## SLC25A13 – Uncharacterized protein in Cavia porcellus

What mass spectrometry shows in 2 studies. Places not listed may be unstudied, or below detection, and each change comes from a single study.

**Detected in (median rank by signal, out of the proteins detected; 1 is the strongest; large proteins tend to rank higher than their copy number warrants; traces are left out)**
retina | rank 810 of 6600 (1 study)
sclera | rank 960 of 6100 (1 study)
choroid | rank 1100 of 6700 (1 study)
cochlea | rank 480 of 1300 (1 study)